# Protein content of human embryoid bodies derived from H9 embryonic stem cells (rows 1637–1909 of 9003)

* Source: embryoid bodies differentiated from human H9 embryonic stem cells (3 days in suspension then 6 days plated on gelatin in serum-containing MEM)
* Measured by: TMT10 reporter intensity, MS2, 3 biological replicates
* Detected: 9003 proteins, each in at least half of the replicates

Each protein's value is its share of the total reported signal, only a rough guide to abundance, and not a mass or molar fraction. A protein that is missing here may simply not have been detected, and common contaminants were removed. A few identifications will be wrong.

MCAM (Cell surface glycoprotein MUC18) [P43121]: 170 ppm; ORC3 (Origin recognition complex subunit 3) [Q9UBD5]: 170 ppm; HAUS6 (HAUS augmin-like complex subunit 6) [Q7Z4H7]: 170 ppm; ESF1 (ESF1 homolog) [Q9H501]: 170 ppm; SOX2 (Transcription factor SOX-2) [P48431]: 170 ppm; RNF214 (RING finger protein 214) [Q8ND24]: 170 ppm; LYPLA2 (Acyl-protein thioesterase 2) [O95372]: 170 ppm; UBE2N/UBE2NL (Ubiquitin-conjugating enzyme E2 N) [P61088]: 170 ppm; EXOC5 (Exocyst complex component 5) [O00471]: 170 ppm; WDR12 (Ribosome biogenesis protein WDR12) [Q9GZL7]: 170 ppm; PLOD1 (Procollagen-lysine,2-oxoglutarate 5-dioxygenase 1) [Q02809]: 170 ppm; NT5DC2 (5'-nucleotidase domain-containing protein 2) [Q9H857]: 170 ppm; RCOR1 (REST corepressor 1) [Q9UKL0]: 170 ppm; ARFGAP3 (ADP-ribosylation factor GTPase-activating protein 3) [Q9NP61]: 170 ppm; TFIP11 (Tuftelin-interacting protein 11) [Q9UBB9]: 170 ppm; PMPCA (Mitochondrial-processing peptidase subunit alpha) [Q10713]: 170 ppm; SORD (Sorbitol dehydrogenase) [Q00796]: 170 ppm; BAG6 (Large proline-rich protein BAG6) [P46379]: 170 ppm; SF1 (Splicing factor 1) [Q15637]: 170 ppm; RPS25 (Small ribosomal subunit protein eS25) [P62851]: 170 ppm; XPO4 (Exportin-4) [Q9C0E2]: 170 ppm.
TXLNG (Gamma-taxilin) [Q9NUQ3]: 170 ppm; NOL11 (Nucleolar protein 11) [Q9H8H0]: 170 ppm; ZNF512 (Zinc finger protein 512) [Q96ME7]: 170 ppm; TOMM40 (Mitochondrial import receptor subunit TOM40 homolog) [O96008]: 170 ppm; RPL35 (Large ribosomal subunit protein uL29) [P42766]: 170 ppm; PGLS (6-phosphogluconolactonase) [O95336]: 170 ppm; PANK4 (4'-phosphopantetheine phosphatase) [Q9NVE7]: 170 ppm; GPX1 (Glutathione peroxidase 1) [P07203]: 170 ppm; EIF2B3 (Translation initiation factor eIF2B subunit gamma) [Q9NR50]: 170 ppm; NUTF2 (Nuclear transport factor 2) [P61970]: 170 ppm; EPB41L3 (Erythrocyte membrane protein band 4.1 like 3) [A8K968]: 170 ppm; HSDL1 (Inactive hydroxysteroid dehydrogenase-like protein 1) [Q3SXM5]: 170 ppm; MYL6B (Myosin light chain 6B) [P14649]: 160 ppm; HERC2 (E3 ubiquitin-protein ligase HERC2) [O95714]: 160 ppm; RFC4 (Replication factor C subunit 4) [P35249]: 160 ppm; AQR (RNA helicase aquarius) [O60306]: 160 ppm; IST1 (IST1 homolog) [P53990]: 160 ppm; IPO4 (Importin-4) [Q8TEX9]: 160 ppm; CHMP2B (Charged multivesicular body protein 2b) [Q9UQN3]: 160 ppm; PSMD14 (26S proteasome non-ATPase regulatory subunit 14) [O00487]: 160 ppm; SYNRG (Synergin gamma) [Q9UMZ2]: 160 ppm.
DDOST (Dolichyl-diphosphooligosaccharide--protein glycosyltransferase 48 kDa subunit) [P39656]: 160 ppm; RBM34 (RNA-binding protein 34) [P42696]: 160 ppm; VPS26A (Vacuolar protein sorting-associated protein 26A) [O75436]: 160 ppm; SAFB2 (Scaffold attachment factor B2) [Q14151]: 160 ppm; CTR9 (RNA polymerase-associated protein CTR9 homolog) [Q6PD62]: 160 ppm; PDPR (Pyruvate dehydrogenase phosphatase regulatory subunit, mitochondrial) [Q8NCN5]: 160 ppm; GTF2F2 (General transcription factor IIF subunit 2) [P13984]: 160 ppm; AS3MT (Arsenite methyltransferase) [Q9HBK9]: 160 ppm; CBX3 (Chromobox protein homolog 3) [Q13185]: 160 ppm; NCOA5 (Nuclear receptor coactivator 5) [Q9HCD5]: 160 ppm; ACTL6A (Actin-like protein 6A) [O96019]: 160 ppm; PPM1B (Protein phosphatase 1B) [O75688]: 160 ppm; SDAD1 (Protein SDA1 homolog) [Q9NVU7]: 160 ppm; CDK12 (Cyclin-dependent kinase 12) [Q9NYV4]: 160 ppm; DDX20 (Probable ATP-dependent RNA helicase DDX20) [Q9UHI6]: 160 ppm; ACOT1 (Acyl-coenzyme A thioesterase 1) [Q86TX2]: 160 ppm; NELFB (Negative elongation factor B) [Q8WX92]: 160 ppm; TXN (Thioredoxin) [P10599]: 160 ppm; DLGAP4 (Disks large-associated protein 4) [Q9Y2H0]: 160 ppm; QSER1 (Glutamine and serine-rich protein 1) [Q2KHR3]: 160 ppm; BTAF1 (TATA-binding protein-associated factor 172) [O14981]: 160 ppm.
DRG2 (Developmentally-regulated GTP-binding protein 2) [P55039]: 160 ppm; VAC14 (Protein VAC14 homolog) [Q08AM6]: 160 ppm; DFFA (DNA fragmentation factor subunit alpha) [O00273]: 160 ppm; UBXN7 (UBX domain-containing protein 7) [O94888]: 160 ppm; RBM12B (RNA-binding protein 12B) [Q8IXT5]: 160 ppm; GPX4 (Phospholipid hydroperoxide glutathione peroxidase GPX4) [P36969]: 160 ppm; CNP (2',3'-cyclic-nucleotide 3'-phosphodiesterase) [P09543]: 160 ppm; RRS1 (Ribosome biogenesis regulatory protein homolog) [Q15050]: 160 ppm; SRPRB (Signal recognition particle receptor subunit beta) [Q9Y5M8]: 160 ppm; PELP1 (Proline-, glutamic acid- and leucine-rich protein 1) [Q8IZL8]: 160 ppm; PBXIP1 (Pre-B-cell leukemia transcription factor-interacting protein 1) [Q96AQ6]: 160 ppm; NIBAN1 (Protein Niban 1) [Q9BZQ8]: 160 ppm; GPHN (Gephyrin) [Q9NQX3]: 160 ppm; CAB39 (Calcium-binding protein 39) [Q9Y376]: 160 ppm; MOGS (Mannosyl-oligosaccharide glucosidase) [Q13724]: 160 ppm; TTC28 (Tetratricopeptide repeat protein 28) [Q96AY4]: 160 ppm; FNDC3A (Fibronectin type-III domain-containing protein 3A) [Q9Y2H6]: 160 ppm; ARFIP1 (Arfaptin-1) [P53367]: 160 ppm; CARMIL1 (F-actin-uncapping protein LRRC16A) [Q5VZK9]: 160 ppm; EP300 (Histone acetyltransferase p300) [Q09472]: 160 ppm; MPST (3-mercaptopyruvate sulfurtransferase) [P25325]: 160 ppm.
LRPAP1 (Alpha-2-macroglobulin receptor-associated protein) [P30533]: 160 ppm; YTHDC1 (YTH domain-containing family protein) [J3QR07]: 160 ppm; GOLM1 (Golgi membrane protein 1) [Q8NBJ4]: 160 ppm; DNAJC9 (DnaJ homolog subfamily C member 9) [Q8WXX5]: 160 ppm; PBK (Lymphokine-activated killer T-cell-originated protein kinase) [Q96KB5]: 160 ppm; YME1L1 (ATP-dependent zinc metalloprotease YME1L1) [Q96TA2]: 160 ppm; TWF2 (Twinfilin-2) [Q6IBS0]: 160 ppm; MCCC2 (Methylcrotonoyl-CoA carboxylase beta chain, mitochondrial) [Q9HCC0]: 160 ppm; NT5DC1 (5'-nucleotidase domain-containing protein 1) [Q5TFE4]: 160 ppm; SETX (Probable helicase senataxin) [Q7Z333]: 160 ppm; IWS1 (Protein IWS1 homolog) [Q96ST2]: 160 ppm; NAA10 (N-alpha-acetyltransferase 10) [P41227]: 160 ppm; KIFBP (KIF-binding protein) [Q96EK5]: 160 ppm; CERT1 (Ceramide transfer protein) [Q9Y5P4]: 160 ppm; TBCA (Tubulin-specific chaperone A) [O75347]: 160 ppm; ZNF280C (Zinc finger protein 280C) [Q8ND82]: 160 ppm; UBE2I (SUMO-conjugating enzyme UBC9) [P63279]: 160 ppm; NFXL1 (NF-X1-type zinc finger protein NFXL1) [Q6ZNB6]: 160 ppm; EFHD2 (EF-hand domain-containing protein D2) [Q96C19]: 160 ppm; TASOR (Protein TASOR) [Q9UK61]: 160 ppm; TES (Testin) [Q9UGI8]: 160 ppm.
POLE (DNA polymerase epsilon catalytic subunit A) [Q07864]: 160 ppm; PODXL (Podocalyxin) [O00592]: 160 ppm; BAIAP2 (BAR/IMD domain-containing adapter protein 2) [Q9UQB8]: 160 ppm; NOP14 (Nucleolar protein 14) [P78316]: 160 ppm; STXBP3 (Syntaxin-binding protein 3) [O00186]: 160 ppm; ARHGAP1 (Rho GTPase-activating protein 1) [Q07960]: 160 ppm; APP (Amyloid-beta precursor protein) [P05067]: 160 ppm; KIF2C (Kinesin-like protein KIF2C) [Q99661]: 160 ppm; STAU2 (Double-stranded RNA-binding protein Staufen homolog 2) [Q9NUL3]: 160 ppm; PPIH (Peptidyl-prolyl cis-trans isomerase H) [O43447]: 160 ppm; ELAC2 (Zinc phosphodiesterase ELAC protein 2) [Q9BQ52]: 160 ppm; GAK (Cyclin-G-associated kinase) [O14976]: 160 ppm; MAP2K1 (Dual specificity mitogen-activated protein kinase kinase 1) [Q02750]: 160 ppm; ANAPC7 (Anaphase-promoting complex subunit 7) [Q9UJX3]: 160 ppm; SGPL1 (Sphingosine-1-phosphate lyase 1) [O95470]: 160 ppm; TBCE (Tubulin-specific chaperone E) [Q15813]: 160 ppm; ERBIN (Erbin) [Q96RT1]: 160 ppm; SMARCE1 (SWI/SNF-related matrix-associated actin-dependent regulator of chromatin subfamily E member 1) [Q969G3]: 160 ppm; PSMB3 (Proteasome subunit beta type-3) [P49720]: 160 ppm; PSME4 (Proteasome activator complex subunit 4) [Q14997]: 160 ppm; EXOC1 (Exocyst complex component 1) [Q9NV70]: 160 ppm.
HMGA2 (High mobility group protein HMGI-C) [P52926]: 160 ppm; CAMK2D (Calcium/calmodulin-dependent protein kinase type II subunit delta) [Q13557]: 160 ppm; SCFD1 (Sec1 family domain-containing protein 1) [Q8WVM8]: 160 ppm; SEC13 (Protein SEC13 homolog) [P55735]: 160 ppm; IPO11 (Importin-11) [Q9UI26]: 160 ppm; FAM120A (Constitutive coactivator of PPAR-gamma-like protein 1) [Q9NZB2]: 160 ppm; NANS (N-acetylneuraminate-9-phosphate synthase) [Q9NR45]: 160 ppm; MED1 (Mediator of RNA polymerase II transcription subunit 1) [Q15648]: 160 ppm; SNRPB (Small nuclear ribonucleoprotein-associated proteins B and B') [P14678]: 160 ppm; MAP3K7 (Mitogen-activated protein kinase kinase kinase 7) [O43318]: 160 ppm; ITPR3 (Inositol 1,4,5-trisphosphate-gated calcium channel ITPR3) [Q14573]: 160 ppm; SMC6 (Structural maintenance of chromosomes protein 6) [Q96SB8]: 160 ppm; CAMSAP1 (Calmodulin-regulated spectrin-associated protein 1) [Q5T5Y3]: 160 ppm; FAHD2A (Oxaloacetate tautomerase FAHD2A, mitochondrial) [Q96GK7]: 160 ppm; SKIC8 (Superkiller complex protein 8) [Q9GZS3]: 160 ppm; ILVBL (2-hydroxyacyl-CoA lyase 2) [A1L0T0]: 160 ppm; CEBPZ (CCAAT/enhancer-binding protein zeta) [Q03701]: 160 ppm; INTS7 (Integrator complex subunit 7) [Q9NVH2]: 160 ppm; SERPINB6 (Serpin B6) [P35237]: 160 ppm; PPIG (Peptidyl-prolyl cis-trans isomerase G) [Q13427]: 160 ppm; MAGOH (Protein mago nashi homolog) [P61326]: 160 ppm.
ACTG1 (Actin, cytoplasmic 2) [P63261]: 160 ppm; DLST (Dihydrolipoyllysine-residue succinyltransferase component of 2-oxoglutarate dehydrogenase complex, mitochondrial) [P36957]: 150 ppm; PNP (Purine nucleoside phosphorylase) [P00491]: 150 ppm; CLTA (Clathrin light chain A) [P09496]: 150 ppm; BIN1 (Myc box-dependent-interacting protein 1) [O00499]: 150 ppm; NEDD8 (Ubiquitin-like protein NEDD8) [Q15843]: 150 ppm; SNRPA1 (U2 small nuclear ribonucleoprotein A') [P09661]: 150 ppm; RPL31 (Large ribosomal subunit protein eL31) [P62899]: 150 ppm; EXOC6B (Exocyst complex component 6B) [Q9Y2D4]: 150 ppm; SCAF11 (Protein SCAF11) [Q99590]: 150 ppm; CCN2 (CCN family member 2) [P29279]: 150 ppm; WDR75 (WD repeat-containing protein 75) [Q8IWA0]: 150 ppm; CHTOP (Chromatin target of PRMT1 protein) [Q9Y3Y2]: 150 ppm; UBE4A (Ubiquitin conjugation factor E4 A) [Q14139]: 150 ppm; OPTN (Optineurin) [Q96CV9]: 150 ppm; VASP (Vasodilator-stimulated phosphoprotein) [P50552]: 150 ppm; EP400 (E1A-binding protein p400) [Q96L91]: 150 ppm; GCA (Grancalcin) [P28676]: 150 ppm; INTS1 (Integrator complex subunit 1) [Q8N201]: 150 ppm; ADAM10 (Disintegrin and metalloproteinase domain-containing protein 10) [O14672]: 150 ppm; TCF20 (Transcription factor 20) [Q9UGU0]: 150 ppm.
SAR1A (Small COPII coat GTPase SAR1A) [Q9NR31]: 150 ppm; PHLDB1 (Pleckstrin homology-like domain family B member 1) [Q86UU1]: 150 ppm; NSD1 (Histone-lysine N-methyltransferase, H3 lysine-36 specific) [Q96L73]: 150 ppm; ME2 (NAD-dependent malic enzyme, mitochondrial) [P23368]: 150 ppm; GREB1L (GREB1-like protein) [Q9C091]: 150 ppm; NIFK (MKI67 FHA domain-interacting nucleolar phosphoprotein) [Q9BYG3]: 150 ppm; TTF2 (Transcription termination factor 2) [Q9UNY4]: 150 ppm; GALNT7 (N-acetylgalactosaminyltransferase 7) [Q86SF2]: 150 ppm; SARS2 (Serine--tRNA ligase, mitochondrial) [Q9NP81]: 150 ppm; ADD3 (Gamma-adducin) [Q9UEY8]: 150 ppm; MRPL39 (Large ribosomal subunit protein mL39) [Q9NYK5]: 150 ppm; PPP3CA (Protein phosphatase 3 catalytic subunit alpha) [Q08209]: 150 ppm; TBC1D4 (TBC1 domain family member 4) [O60343]: 150 ppm; HPRT1 (Hypoxanthine-guanine phosphoribosyltransferase) [P00492]: 150 ppm; CORO7-PAM16 (Coronin) [A0A0A6YYL4]: 150 ppm; UBQLN1 (Ubiquilin-1) [Q9UMX0]: 150 ppm; ARHGEF10 (Rho guanine nucleotide exchange factor 10) [O15013]: 150 ppm; BAG3 (BAG family molecular chaperone regulator 3) [O95817]: 150 ppm; TARS2 (Threonine--tRNA ligase, mitochondrial) [Q9BW92]: 150 ppm; ATP1B3 (Sodium/potassium-transporting ATPase subunit beta-3) [P54709]: 150 ppm; CBX2 (Chromobox protein homolog 2) [Q14781]: 150 ppm.
SMARCD2 (SWI/SNF-related matrix-associated actin-dependent regulator of chromatin subfamily D member 2) [Q92925]: 150 ppm; LRRN1 (Leucine-rich repeat neuronal protein 1) [Q6UXK5]: 150 ppm; PPIP5K2 (Inositol hexakisphosphate and diphosphoinositol-pentakisphosphate kinase 2) [O43314]: 150 ppm; FOCAD (Focadhesin) [Q5VW36]: 150 ppm; ATF7IP (Activating transcription factor 7-interacting protein 1) [Q6VMQ6]: 150 ppm; ANK2 (Ankyrin-2) [Q01484]: 150 ppm; ATXN2 (Ataxin 2) [A0A2R8YDM9]: 150 ppm; POLR3B (DNA-directed RNA polymerase III subunit RPC2) [Q9NW08]: 150 ppm; NPLOC4 (Nuclear protein localization protein 4 homolog) [Q8TAT6]: 150 ppm; TXNDC12 (Thioredoxin domain-containing protein 12) [O95881]: 150 ppm; RPS17 (Small ribosomal subunit protein eS17) [P08708]: 150 ppm; CELF2 (CUGBP Elav-like family member 2) [O95319]: 150 ppm; EIF4H (Eukaryotic translation initiation factor 4H) [Q15056]: 150 ppm; SHROOM3 (Protein Shroom3) [Q8TF72]: 150 ppm; LYAR (Cell growth-regulating nucleolar protein) [Q9NX58]: 150 ppm; APRT (Adenine phosphoribosyltransferase) [P07741]: 150 ppm; GRSF1 (G-rich sequence factor 1) [Q12849]: 150 ppm; SETD2 (Histone-lysine N-methyltransferase SETD2) [Q9BYW2]: 150 ppm; MFGE8 (Lactadherin) [Q08431]: 150 ppm; ECI1 (Enoyl-CoA delta isomerase 1, mitochondrial) [P42126]: 150 ppm; ASAP1 (Arf-GAP with SH3 domain, ANK repeat and PH domain-containing protein 1) [Q9ULH1]: 150 ppm.
MESD (LRP chaperone MESD) [Q14696]: 150 ppm; CIRBP (Cold-inducible RNA-binding protein) [Q14011]: 150 ppm; NCLN (BOS complex subunit NCLN) [Q969V3]: 150 ppm; HSPB1 (Heat shock protein beta-1) [P04792]: 150 ppm; BEND3 (BEN domain-containing protein 3) [Q5T5X7]: 150 ppm; ZNF207 (BUB3-interacting and GLEBS motif-containing protein ZNF207) [O43670]: 150 ppm; TGM2 (Protein-glutamine gamma-glutamyltransferase 2) [P21980]: 150 ppm; USP11 (Ubiquitin carboxyl-terminal hydrolase 11) [P51784]: 150 ppm; ZNF326 (DBIRD complex subunit ZNF326) [Q5BKZ1]: 150 ppm; VPS39 (Vam6/Vps39-like protein) [Q96JC1]: 150 ppm; PCF11 (Pre-mRNA cleavage complex 2 protein Pcf11) [O94913]: 150 ppm; CYB5R3 (NADH-cytochrome b5 reductase 3) [P00387]: 150 ppm; LEMD3 (Inner nuclear membrane protein Man1) [Q9Y2U8]: 150 ppm; PDXDC1 (Pyridoxal-dependent decarboxylase domain-containing protein 1) [Q6P996]: 150 ppm; HEXIM1 (Protein HEXIM1) [O94992]: 150 ppm; HMMR (Hyaluronan mediated motility receptor) [O75330]: 150 ppm; MAP2K3 (Dual specificity mitogen-activated protein kinase kinase 3) [P46734]: 150 ppm; FAF1 (FAS-associated factor 1) [Q9UNN5]: 150 ppm; RANBP3 (Ran-binding protein 3) [B7Z7F3]: 150 ppm; SFXN1 (Sideroflexin-1) [Q9H9B4]: 150 ppm; STRN (Striatin) [O43815]: 150 ppm.
MORC2 (ATPase MORC2) [Q9Y6X9]: 150 ppm; OTUD4 (OTU domain-containing protein 4) [Q01804]: 150 ppm; SF3A2 (Splicing factor 3A subunit 2) [Q15428]: 150 ppm; PPP2CA (Serine/threonine-protein phosphatase 2A catalytic subunit alpha isoform) [P67775]: 150 ppm; ATP6V1E1 (V-type proton ATPase subunit E 1) [P36543]: 150 ppm; ARMT1 (Damage-control phosphatase ARMT1) [Q9H993]: 150 ppm; CAVIN1 (Caveolae-associated protein 1) [Q6NZI2]: 150 ppm; CDC16 (Cell division cycle protein 16 homolog) [Q13042]: 150 ppm; PRKACA (cAMP-dependent protein kinase catalytic subunit alpha) [P17612]: 150 ppm; SRC (Proto-oncogene tyrosine-protein kinase Src) [P12931]: 150 ppm; DLG1 (Disks large homolog 1) [Q12959]: 150 ppm; EXOC3 (Exocyst complex component 3) [O60645]: 150 ppm; PSMD9 (26S proteasome non-ATPase regulatory subunit 9) [O00233]: 150 ppm; RFC3 (Replication factor C subunit 3) [P40938]: 150 ppm; PRKAR1A (cAMP-dependent protein kinase type I-alpha regulatory subunit) [P10644]: 150 ppm; ARHGAP17 (Rho GTPase-activating protein 17) [Q68EM7]: 150 ppm; NAPA (Alpha-soluble NSF attachment protein) [P54920]: 150 ppm; CBR1 (Carbonyl reductase [NADPH] 1) [P16152]: 150 ppm; KNOP1 (Lysine-rich nucleolar protein 1) [Q1ED39]: 150 ppm; COL4A2 (Collagen alpha-2(IV) chain) [P08572]: 150 ppm; ARMC9 (LisH domain-containing protein ARMC9) [Q7Z3E5]: 150 ppm.
STOM (Stomatin) [P27105]: 150 ppm; YAP1 (Transcriptional coactivator YAP1) [P46937]: 150 ppm; RBBP5 (Retinoblastoma-binding protein 5) [Q15291]: 150 ppm; SEH1L (Nucleoporin SEH1) [Q96EE3]: 150 ppm; CDKN2AIP (CDKN2A-interacting protein) [Q9NXV6]: 150 ppm; ATL3 (Atlastin-3) [Q6DD88]: 150 ppm; ARPC3 (Actin-related protein 2/3 complex subunit 3) [O15145]: 150 ppm; RAD23B (UV excision repair protein RAD23 homolog B) [P54727]: 150 ppm; GSK3B (Glycogen synthase kinase-3 beta) [P49841]: 150 ppm; MIPEP (Mitochondrial intermediate peptidase) [Q99797]: 150 ppm; PPCS (Phosphopantothenate--cysteine ligase) [Q9HAB8]: 150 ppm; NUFIP2 (FMR1-interacting protein NUFIP2) [Q7Z417]: 150 ppm; CHAF1A (Chromatin assembly factor 1 subunit A) [Q13111]: 150 ppm; GFPT2 (Glutamine--fructose-6-phosphate aminotransferase [isomerizing] 2) [O94808]: 150 ppm; NEXN (Nexilin) [Q0ZGT2]: 150 ppm; PDK1 ([Pyruvate dehydrogenase (acetyl-transferring)] kinase isozyme 1, mitochondrial) [Q15118]: 150 ppm; PNISR (Arginine/serine-rich protein PNISR) [Q8TF01]: 150 ppm; INF2 (Inverted formin-2) [Q27J81]: 150 ppm; EIF2AK4 (eIF-2-alpha kinase GCN2) [Q9P2K8]: 150 ppm; SH3KBP1 (SH3 domain-containing kinase-binding protein 1) [Q96B97]: 150 ppm; GLYR1 (Cytokine-like nuclear factor N-PAC) [Q49A26]: 150 ppm.